## Homo sapiens PF4V1 – Platelet factor 4 variant [P10720]

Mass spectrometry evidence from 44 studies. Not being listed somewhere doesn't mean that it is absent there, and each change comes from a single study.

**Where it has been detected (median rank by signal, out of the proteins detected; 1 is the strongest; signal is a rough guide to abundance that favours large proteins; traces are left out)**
- platelets: no. 33 of 3300 (6 studies, 18 to 1200)
- mural thrombus: no. 140 of 1700 (1 study)
- blood platelets: no. 240 of 2600 (4 studies, 100 to 1500)
- blood serum: no. 120 of 400 (9 studies, middle half 95 to 130)
- blood plasma: no. 210 of 510 (10 studies, middle half 190 to 250)
- red blood cells: no. 340 of 550 (1 study)
- bone marrow plasma cells: no. 980 of 2800 (1 study)
- meningioma: no. 730 of 1100 (1 study)
- monocytes: no. 2000 of 3000 (1 study)

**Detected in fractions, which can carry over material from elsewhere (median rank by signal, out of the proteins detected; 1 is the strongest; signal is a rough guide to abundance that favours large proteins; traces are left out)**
- bone marrow, extracellular vesicles: no. 69 of 950 (1 study)
- platelets, extracellular vesicles: no. 150 of 810 (1 study)
- blood plasma, depleted of abundant proteins: no. 160 of 760 (5 studies, 120 to 360)

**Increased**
- blood plasma from adult humans; pulmonary arterial hypertension vs healthy control: 1.6-fold (n=76)
- serum from mothers in a mother-infant cohort; 3 months postpartum vs third trimester of pregnancy: 2-fold (n=22)
- infrarenal abdominal aorta tissue from human adults; aneurysm tissue without thrombus vs control aorta: 31-fold (n=5)
- conditioned medium of placenta-derived mesenchymal stromal cells from human donors; IL-1β priming vs unprimed: 4.9-fold (n=3)

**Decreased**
- large extracellular vesicles isolated from blood plasma of healthy adults; 7 days storage vs immediate processing, citrate tube: 25-fold (n=3)
- serum from human adults depleted of abundant proteins; 4 months after COVID-19 vs acute phase: 1.7-fold (n=16)
- serum from human adults; ARDS vs healthy controls: 3-fold (n=5)
- serum from human adults; ventilator-associated pneumonia vs healthy controls: 4.5-fold (n=4)